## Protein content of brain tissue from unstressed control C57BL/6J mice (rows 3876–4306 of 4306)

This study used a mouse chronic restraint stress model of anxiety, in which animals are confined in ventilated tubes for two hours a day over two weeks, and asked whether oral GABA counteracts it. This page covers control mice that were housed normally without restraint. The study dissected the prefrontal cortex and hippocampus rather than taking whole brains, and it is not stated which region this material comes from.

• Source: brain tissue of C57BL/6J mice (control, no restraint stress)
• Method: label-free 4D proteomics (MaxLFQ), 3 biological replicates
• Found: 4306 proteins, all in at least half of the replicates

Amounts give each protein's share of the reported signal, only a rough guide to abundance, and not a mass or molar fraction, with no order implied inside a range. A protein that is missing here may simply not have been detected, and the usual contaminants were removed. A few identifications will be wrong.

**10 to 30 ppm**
Aaas (Aladin); Abca7 (ATP-binding cassette sub-family A member 7); Abca8b (ABC-type organic anion transporter ABCA8B); Abcc4 (ATP-binding cassette sub-family C member 4); Ablim3 (Actin-binding LIM protein 3); Abraxas2 (BRISC complex subunit Abraxas 2); Actr8 (Actin-related protein 8); Adck1 (AarF domain-containing protein kinase 1); Ago3 (Protein argonaute-3); Ahctf1 (Protein ELYS); Akap8l (A-kinase anchor protein 8-like).
Alg1 (Chitobiosyldiphosphodolichol beta-mannosyltransferase); Als2 (Alsin); Amot (Angiomotin); Ankrd13d (Ankyrin repeat domain-containing protein 13D); Ankrd49 (Ankyrin repeat domain-containing protein 49); Anxa1 (Annexin A1); Apip (Methylthioribulose-1-phosphate dehydratase); Aplp1 (Amyloid beta precursor like protein 1); Arel1 (Apoptosis-resistant E3 ubiquitin protein ligase 1); Arid1a (AT-rich interactive domain-containing protein 1A); Armcx3 (Armadillo repeat-containing X-linked protein 3).
Asphd1 (Aspartate beta-hydroxylase domain-containing protein 1); Astn2 (Astrotactin-2); Atp2c1 (Calcium-transporting ATPase type 2C member 1); Atxn3 (Ataxin-3); Babam1 (BRISC and BRCA1-A complex member 1); Bag4 (BAG family molecular chaperone regulator 4); Bax (Apoptosis regulator BAX); Bbs1 (BBSome complex member BBS1); Bbs7 (BBSome complex member BBS7); Bcar1 (Breast cancer anti-estrogen resistance protein 1); Bckdk (Branched-chain alpha-ketoacid dehydrogenase kinase).
Bop1 (Ribosome biogenesis protein BOP1); Brap (BRCA1-associated protein); Bud31 (Protein BUD31 homolog); C2cd5 (C2 domain-containing protein 5); C5 (Complement C5); Cand2 (Cullin-associated NEDD8-dissociated protein 2); Cast (Calpastatin); Ccdc92 (Coiled-coil domain-containing protein 92); Cep97 (Centrosomal protein of 97 kDa); Cers1 (Ceramide synthase 1); Chd5 (Chromodomain-helicase-DNA-binding protein 5).
Chdh (Choline dehydrogenase, mitochondrial); Clpp (ATP-dependent Clp protease proteolytic subunit, mitochondrial); Cmip (C-Maf-inducing protein); Cnnm4 (Metal transporter CNNM4); Cog2 (Conserved oligomeric Golgi complex subunit 2); Col18a1 (Collagen alpha-1(XVIII) chain); Commd5 (COMM domain-containing protein 5); Cope (Coatomer subunit epsilon); Cox17 (Cytochrome c oxidase copper chaperone); Cplx3 (Complexin-3); Crppa (D-ribitol-5-phosphate cytidylyltransferase).
Crtac1 (Cartilage acidic protein 1); Crtc3 (CREB-regulated transcription coactivator 3); Csad (Cysteine sulfinic acid decarboxylase); Csnk1g2 (Casein kinase I isoform gamma-2); Cth (Cystathionine gamma-lyase); Ctps2 (CTP synthase 2); Cxadr (Coxsackievirus and adenovirus receptor homolog); Dapk1 (Death-associated protein kinase 1); Dcp1a (mRNA-decapping enzyme 1A); Ddr1 (Epithelial discoidin domain-containing receptor 1); Ddx20 (Probable ATP-dependent RNA helicase DDX20).
Dennd4b (DENN domain-containing protein 4B); Denr (Density-regulated protein); Depdc5 (GATOR1 complex protein DEPDC5); Dgcr2 (Integral membrane protein DGCR2/IDD); Dgkq (Diacylglycerol kinase theta); Dhdh (Trans-1,2-dihydrobenzene-1,2-diol dehydrogenase); Disp2 (Protein dispatched homolog 2); Dkc1 (H/ACA ribonucleoprotein complex subunit DKC1); Dnajb6 (DnaJ homolog subfamily B member 6); Dnajc10 (DnaJ homolog subfamily C member 10); Dnal1 (Dynein axonemal light chain 1).
Doc2b (Double C2-like domain-containing protein beta); Dock11 (Dedicator of cytokinesis protein 11); Dock6 (Dedicator of cytokinesis protein 6); Dop1a (Protein DOP1A); Dop1b (Protein DOP1B); Dpep1 (Dipeptidase 1); Dph1 (2-(3-amino-3-carboxypropyl)histidine synthase subunit 1); Dtx3 (Probable E3 ubiquitin-protein ligase DTX3); Dusp23 (Dual specificity protein phosphatase 23); Dync2h1 (Cytoplasmic dynein 2 heavy chain 1); Dynlrb1 (Dynein light chain roadblock-type 1).
Dzank1 (Double zinc ribbon and ankyrin repeat-containing protein 1); Ears2 (Nondiscriminating glutamyl-tRNA synthetase EARS2, mitochondrial); Edem3 (ER degradation-enhancing alpha-mannosidase-like protein 3); Edil3 (EGF-like repeat and discoidin I-like domain-containing protein 3); Egfr (Epidermal growth factor receptor); Ehd2 (EH domain-containing protein 2); Eif2b1 (Translation initiation factor eIF2B subunit alpha); Eif2b5 (Translation initiation factor eIF2B subunit epsilon); Elmo1 (Engulfment and cell motility protein 1); Enoph1 (Enolase-phosphatase E1); Enpp1 (Ectonucleotide pyrophosphatase/phosphodiesterase family member 1).
Enpp4 (Bis(5'-adenosyl)-triphosphatase enpp4); Entpd5 (Ectonucleoside triphosphate diphosphohydrolase 5); Entpd6 (Ectonucleoside triphosphate diphosphohydrolase 6); Epb41l4b (Band 4.1-like protein 4B); Etnk1 (Ethanolamine kinase 1); Exd2 (Exonuclease 3'-5' domain-containing protein 2); Exosc7 (Exosome complex exonuclease RRP42); Exosc8 (Exosome complex component RRP43); Fads1 (Acyl-CoA (8-3)-desaturase); Fam117b (Protein FAM117B); Fbxo3 (F-box only protein 3).
Fbxo42 (F-box only protein 42); Fem1b (Protein fem-1 homolog B); Fig4 (Polyphosphoinositide phosphatase); Frmd4a (FERM domain-containing protein 4A); Fxyd6 (FXYD domain-containing ion transport regulator 6); Gal3st3 (Galactose-3-O-sulfotransferase 3); Gid8 (Glucose-induced degradation protein 8 homolog); Git2 (ARF GTPase-activating protein GIT2); Glrx5 (Glutaredoxin-related protein 5, mitochondrial); Glt1d1 (Glycosyltransferase 1 domain-containing protein 1); Gmppa (Mannose-1-phosphate guanylyltransferase regulatory subunit alpha).
Gng4 (Guanine nucleotide-binding protein G(I)/G(S)/G(O) subunit gamma-4); Golph3 (Golgi phosphoprotein 3); Golt1b (Vesicle transport protein GOT1B); Gpam (Glycerol-3-phosphate acyltransferase 1, mitochondrial); Gpr162 (Probable G-protein coupled receptor 162); Gpt (Alanine aminotransferase 1); Grb10 (Growth factor receptor-bound protein 10); Grip1 (Glutamate receptor-interacting protein 1); Gspt2 (Eukaryotic peptide chain release factor GTP-binding subunit ERF3B); Gucy1a1 (Guanylate cyclase soluble subunit alpha-1); Hacl1 (2-hydroxyacyl-CoA lyase 1).
Hapln2 (Hyaluronan and proteoglycan link protein 2); Hcfc1 (Host cell factor 1); Hdac1 (Histone deacetylase 1); Hdac4 (Histone deacetylase 4); Heph (Hephaestin); Hikeshi (Protein Hikeshi); Hrg (Histidine-rich glycoprotein); Hs1bp3 (HCLS1-binding protein 3); Hsdl2 (Hydroxysteroid dehydrogenase-like protein 2); Hspa14 (Heat shock 70 kDa protein 14); Ift22 (Intraflagellar transport protein 22 homolog).
Igf1r (Insulin-like growth factor 1 receptor); Ints5 (Integrator complex subunit 5); Ints7 (Integrator complex subunit 7); Iqcb1 (IQ calmodulin-binding motif-containing protein 1); Irgq (Immunity-related GTPase family Q protein); Islr2 (Immunoglobulin superfamily containing leucine-rich repeat protein 2); Itfg1 (T-cell immunomodulatory protein); Itih2 (Inter-alpha-trypsin inhibitor heavy chain H2); Itih5 (Inter-alpha-trypsin inhibitor heavy chain H5); Itm2b (Integral membrane protein 2B); Itpr2 (Inositol 1,4,5-trisphosphate-gated calcium channel ITPR2).
Jam3 (Junctional adhesion molecule C); Kazn (Kazrin); Kcmf1 (E3 ubiquitin-protein ligase KCMF1); Kcna2 (Potassium voltage-gated channel subfamily A member 2); Kcnb1 (Potassium voltage-gated channel subfamily B member 1); Kcnc1 (Voltage-gated potassium channel KCNC1); Kcnq5 (Potassium voltage-gated channel subfamily KQT member 5); Kctd13 (BTB/POZ domain-containing adapter for CUL3-mediated RhoA degradation protein 1); Kctd6 (BTB/POZ domain-containing protein KCTD6); Kifc2 (Kinesin-like protein KIFC2); Klc4 (Kinesin light chain 4).
Klhl9 (Kelch-like protein 9); Kpna6 (Importin subunit alpha-7); Kyat3 (Kynurenine--oxoglutarate transaminase 3); Lamtor1 (Ragulator complex protein LAMTOR1); Lamtor2 (Ragulator complex protein LAMTOR2); Lipe (Hormone-sensitive lipase); Lmbrd2 (G-protein coupled receptor-associated protein LMBRD2); Lrrn1 (Leucine-rich repeat neuronal protein 1); Lsm14a (Protein LSM14 homolog A); Lsm8 (U6 snRNA-associated Sm-like protein LSm8); Macrod1 (ADP-ribose glycohydrolase MACROD1).
Man2b1 (Lysosomal alpha-mannosidase); Map4k2 (Mitogen-activated protein kinase kinase kinase kinase 2); Matn4 (Matrilin-4); Mcam (Cell surface glycoprotein MUC18); Mcat (Malonyl-CoA-acyl carrier protein transacylase, mitochondrial); Mcub (Calcium uniporter regulatory subunit MCUb, mitochondrial); Mdga1 (MAM domain-containing glycosylphosphatidylinositol anchor protein 1); Mia2 (Melanoma inhibitory activity protein 2); Mib2 (E3 ubiquitin-protein ligase MIB2); Mitochondrial (Mitochondrial protein C2orf69 homolog); Mkln1 (Muskelin).
Mlip (Muscular LMNA-interacting protein); Mri1 (Methylthioribose-1-phosphate isomerase); Mrpl1 (Large ribosomal subunit protein uL1m); Mrpl10 (Large ribosomal subunit protein uL10m); Mrpl4 (Large ribosomal subunit protein uL4m); Mrpl51 (Large ribosomal subunit protein mL51); Mrps6 (Small ribosomal subunit protein bS6m); Msto1 (Protein misato homolog 1); Mtmr2 (Phosphatidylinositol-3,5-bisphosphate 3-phosphatase MTMR2); Mydgf (Myeloid-derived growth factor); N4bp1 (NEDD4-binding protein 1).
Naa35 (N-alpha-acetyltransferase 35, NatC auxiliary subunit); Nat8l (N-acetylaspartate synthetase); Nav3 (Neuron navigator 3); Ndc1 (Nucleoporin NDC1); Necab1 (N-terminal EF-hand calcium-binding protein 1); Nek7 (Serine/threonine-protein kinase Nek7); Nemf (Ribosome quality control complex subunit NEMF); Neurl4 (Neuralized-like protein 4); Nfx1 (Transcriptional repressor NF-X1); Nhsl3 (NHS-like protein 3); Nme7 (Nucleoside diphosphate kinase homolog 7).
Nprl3 (GATOR1 complex protein NPRL3); Nr3c1 (Glucocorticoid receptor); Nrip2 (Nuclear receptor-interacting protein 2); Numb (Protein numb homolog); Nup210 (Nuclear pore membrane glycoprotein 210); Nutf2 (Nuclear transport factor 2); Nyap2 (Neuronal tyrosine-phosphorylated phosphoinositide-3-kinase adapter 2); Odr4 (Protein odr-4 homolog); Ogfod1 (Prolyl 3-hydroxylase OGFOD1); Omp (Olfactory marker protein); Otud4 (OTU domain-containing protein 4).
Otud7a (OTU domain-containing protein 7A); Oxa1l (Mitochondrial inner membrane protein OXA1L); Oxnad1 (Oxidoreductase NAD-binding domain-containing protein 1); P4htm (Transmembrane prolyl 4-hydroxylase); Pald1 (Paladin); Panx2 (Pannexin-2); Pard6b (Partitioning defective 6 homolog beta); Parva (Alpha-parvin); Pcif1 (mRNA (2'-O-methyladenosine-N(6)-)-methyltransferase); Pdgfrb (Platelet-derived growth factor receptor beta); Pdlim7 (PDZ and LIM domain protein 7).
Pds5a (Sister chromatid cohesion protein PDS5 homolog A); Pds5b (Sister chromatid cohesion protein PDS5 homolog B); Pex1 (Peroxisomal ATPase PEX1); Pex11b (Peroxisomal membrane protein 11B); Phlpp1 (PH domain leucine-rich repeat-containing protein phosphatase 1); Phyhd1 (Phytanoyl-CoA dioxygenase domain-containing protein 1); Pik3c2a (Phosphatidylinositol 4-phosphate 3-kinase C2 domain-containing subunit alpha); Pik3ca (Phosphatidylinositol 4,5-bisphosphate 3-kinase catalytic subunit alpha isoform); Pisd (Phosphatidylserine decarboxylase proenzyme, mitochondrial); Pitpnm3 (Membrane-associated phosphatidylinositol transfer protein 3); Pja1 (E3 ubiquitin-protein ligase Praja-1).
Pla2g15 (Lysosomal phospholipase A and acyltransferase); Plcb3 (1-phosphatidylinositol 4,5-bisphosphate phosphodiesterase beta-3); Pld1 (Phospholipase D1); Plppr2 (Phospholipid phosphatase-related protein type 2); Pls1 (Plastin-1); Plxdc1 (Plexin domain-containing protein 1); Plxdc2 (Plexin domain-containing protein 2); Plxna3 (Plexin-A3); Plxnc1 (Plexin-C1); Pnkp (Bifunctional polynucleotide phosphatase/kinase); Pnpo (Pyridoxine-5'-phosphate oxidase).
Poglut1 (Protein O-glucosyltransferase 1); Pogz (Pogo transposable element with ZNF domain); Polr2i (DNA-directed RNA polymerase II subunit RPB9); Ppil3 (Peptidyl-prolyl cis-trans isomerase-like 3); Ppp1r10 (Serine/threonine-protein phosphatase 1 regulatory subunit 10); Pptc7 (Protein phosphatase PTC7 homolog); Prelp (Prolargin); Prom1 (Prominin-1); Prpf3 (U4/U6 small nuclear ribonucleoprotein Prp3); Prrt2 (Proline-rich transmembrane protein 2); Ptpn12 (Tyrosine-protein phosphatase non-receptor type 12).
Ptprf (Receptor-type tyrosine-protein phosphatase F); Ptrhd1 (Putative peptidyl-tRNA hydrolase PTRHD1); Pum2 (Pumilio homolog 2); Rab27b (Ras-related protein Rab-27B); Rab2b (Ras-related protein Rab-2B); Ralgps1 (Ras-specific guanine nucleotide-releasing factor RalGPS1); Rapgef5 (Rap guanine nucleotide exchange factor 5); Rapgefl1 (Rap guanine nucleotide exchange factor-like 1); Rasgrp2 (RAS guanyl-releasing protein 2); Rbbp4 (Histone-binding protein RBBP4); Rbck1 (RanBP-type and C3HC4-type zinc finger-containing protein 1).
Rbm15 (RNA-binding protein 15); Rbm26 (RNA-binding protein 26); Rcbtb1 (RCC1 and BTB domain-containing protein 1); Rcc2 (Protein RCC2); Rchy1 (RING finger and CHY zinc finger domain-containing protein 1); Rdh13 (Retinol dehydrogenase 13); Reln (Reelin); Reps2 (RalBP1-associated Eps domain-containing protein 2); Rgs7bp (Regulator of G-protein signaling 7-binding protein); Rheb (GTP-binding protein Rheb); Ripor1 (Rho family-interacting cell polarization regulator 1).
Rnf150 (RING finger protein 150); Rnf170 (E3 ubiquitin-protein ligase RNF170); Rnf7 (RING-box protein 2); Rpa2 (Replication protein A 32 kDa subunit); Rpl39 (Large ribosomal subunit protein eL39); Rps6kb1 (Ribosomal protein S6 kinase beta-1); Rrm2b (Ribonucleoside-diphosphate reductase subunit M2 B); Rtkn (Rhotekin); Samd4b (Protein Smaug homolog 2); Samhd1 (Deoxynucleoside triphosphate triphosphohydrolase SAMHD1); Sar1a (Small COPII coat GTPase SAR1A).
Sars2 (Serine--tRNA ligase, mitochondrial); Sbspon (Somatomedin-B and thrombospondin type-1 domain-containing protein); Scg3 (Secretogranin-3); Scn8a (Sodium channel protein type 8 subunit alpha); Sdf2 (Stromal cell-derived factor 2); Sdhaf2 (Succinate dehydrogenase assembly factor 2, mitochondrial); Sec24a (Protein transport protein Sec24A); Serac1 (Protein SERAC1); Serping1 (Plasma protease C1 inhibitor); Sez6 (Seizure protein 6); Sh3bp1 (SH3 domain-binding protein 1).
Sh3gl3 (Endophilin-A3); Shc3 (SHC-transforming protein 3); Slc18a2 (Synaptic vesicular amine transporter); Slc25a29 (Mitochondrial basic amino acids transporter); Slc35e1 (Solute carrier family 35 member E1); Slc7a5 (Large neutral amino acids transporter small subunit 1); Snap23 (Synaptosomal-associated protein 23); Sncg (Gamma-synuclein); Snx19 (Sorting nexin-19); Snx7 (Sorting nexin-7); Son (Protein SON).
Sos2 (Son of sevenless homolog 2); Sowaha (Ankyrin repeat domain-containing protein SOWAHA); Spast (Spastin); Spg21 (Maspardin); Srprb (Signal recognition particle receptor subunit beta); Srrm1 (Serine/arginine repetitive matrix protein 1); Stambp (STAM-binding protein); Stat5b (Signal transducer and activator of transcription 5B); Stom (Stomatin); Stox2 (Storkhead-box protein 2); Supt16h (FACT complex subunit SPT16).
Swap70 (Switch-associated protein 70); Tacc2 (Transforming acidic coiled-coil-containing protein 2); Tesc (Calcineurin B homologous protein 3); Tex10 (Testis-expressed protein 10); Tgfb1i1 (Transforming growth factor beta-1-induced transcript 1 protein); Thg1l (Probable tRNA(His) guanylyltransferase); Thoc5 (THO complex subunit 5 homolog); Thsd7a (Thrombospondin type-1 domain-containing protein 7A); Thyn1 (Thymocyte nuclear protein 1); Timm10b (Mitochondrial import inner membrane translocase subunit Tim10 B); Tmem263 (Transmembrane protein 263).
Tmem41b (Transmembrane protein 41B); Tmx4 (Thioredoxin-related transmembrane protein 4); Top3b (DNA topoisomerase 3-beta-1); Tp53bp1 (TP53-binding protein 1); Tpbg (Trophoblast glycoprotein); Trappc5 (Trafficking protein particle complex subunit 5); Trmu (Mitochondrial tRNA-specific 2-thiouridylase 1); Trpv2 (Transient receptor potential cation channel subfamily V member 2); Tspan2 (Tetraspanin-2); Ttc3 (E3 ubiquitin-protein ligase TTC3); Ttc9c (Tetratricopeptide repeat protein 9C).
Tut7 (Terminal uridylyltransferase 7); Ube2e2 (Ubiquitin-conjugating enzyme E2 E2); Ubqln2 (Ubiquilin-2); Ubqln4 (Ubiquilin-4); Ubr1 (E3 ubiquitin-protein ligase UBR1); Ubtf (Nucleolar transcription factor 1); Ubxn4 (UBX domain-containing protein 4); Uros (Uroporphyrinogen-III synthase); Usp25 (Ubiquitin carboxyl-terminal hydrolase 25); Usp30 (Ubiquitin carboxyl-terminal hydrolase 30); Vamp4 (Vesicle-associated membrane protein 4).
Vps37a (Vacuolar protein sorting-associated protein 37A); Vps37c (Vacuolar protein sorting-associated protein 37C); Vps39 (Vam6/Vps39-like protein); Vps4b (Vacuolar protein sorting-associated protein 4B); Vti1a (Vesicle transport through interaction with t-SNAREs homolog 1A); Wasf3 (Actin-binding protein WASF3); Wdr20 (WD repeat-containing protein 20); Wdr35 (WD repeat-containing protein 35); Wdr6 (tRNA (34-2'-O)-methyltransferase regulator WDR6); Wtap (Pre-mRNA-splicing regulator WTAP); Xpot (Exportin-T).
Xrn1 (5'-3' exoribonuclease 1); Yme1l1 (ATP-dependent zinc metalloprotease YME1L1); Yrdc (Threonylcarbamoyl-AMP synthase); Ythdc2 (3'-5' RNA helicase YTHDC2); Zc3h4 (Zinc finger CCCH domain-containing protein 4); Zdhhc17 (Palmitoyltransferase ZDHHC17); Zeb2 (Zinc finger E-box-binding homeobox 2); Zfpl1 (Zinc finger protein-like 1); Zkscan1 (Zinc finger protein with KRAB and SCAN domains 1); Znf365 (Protein ZNF365); Znrd2 (Protein ZNRD2).
Zranb2 (Zinc finger Ran-binding domain-containing protein 2); Zswim8 (Zinc finger SWIM domain-containing protein 8); Zw10 (Centromere/kinetochore protein zw10 homolog); Zyg11b (Protein zyg-11 homolog B).

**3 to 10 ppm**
Akap9 (A-kinase anchor protein 9); Amfr (E3 ubiquitin-protein ligase AMFR); Apob (Apolipoprotein B-100); Arc (Activity-regulated cytoskeleton-associated protein); Arrb2 (Beta-arrestin-2); Atrn (Attractin); Capn10 (Calpain-10); Cdk5rap3 (CDK5 regulatory subunit-associated protein 3); Cox15 (Heme A synthase COX15).
Cpd (Carboxypeptidase D); Eif3m (Eukaryotic translation initiation factor 3 subunit M); Fn3k (Fructosamine-3-kinase); Golim4 (Golgi integral membrane protein 4); Gstm2 (Glutathione S-transferase Mu 2); Il16 (Pro-interleukin-16); Ints14 (Integrator complex subunit 14); Irs2 (Insulin receptor substrate 2); Lrp4 (Low-density lipoprotein receptor-related protein 4).
Mtus2 (Microtubule-associated tumor suppressor candidate 2 homolog); Myo1f (Unconventional myosin-If); Myorg (Myogenesis-regulating glycosidase); Nacad (NAC-alpha domain-containing protein 1); Nova1 (RNA-binding protein Nova-1); Osbpl3 (Oxysterol-binding protein-related protein 3); Pag1 (Phosphoprotein associated with glycosphingolipid-enriched microdomains 1); Pak6 (Serine/threonine-protein kinase PAK 6); Pgrmc2 (Membrane-associated progesterone receptor component 2).
Pla2g6 (85/88 kDa calcium-independent phospholipase A2); Psd2 (PH and SEC7 domain-containing protein 2); Rab30 (Ras-related protein Rab-30); Rdh5 (Retinol dehydrogenase 5); Rgs6 (Regulator of G-protein signaling 6); Scyl3 (Protein-associating with the carboxyl-terminal domain of ezrin); Serpinf1 (Pigment epithelium-derived factor); Spred2 (Sprouty-related, EVH1 domain-containing protein 2); Sympk (Symplekin).
Synm (Synemin); Tacc1 (Transforming acidic coiled-coil-containing protein 1); Trpc4 (Short transient receptor potential channel 4); Ttn (Titin); Uqcc1 (Ubiquinol-cytochrome c reductase complex assembly factor 1); Wdr59 (GATOR2 complex protein WDR59).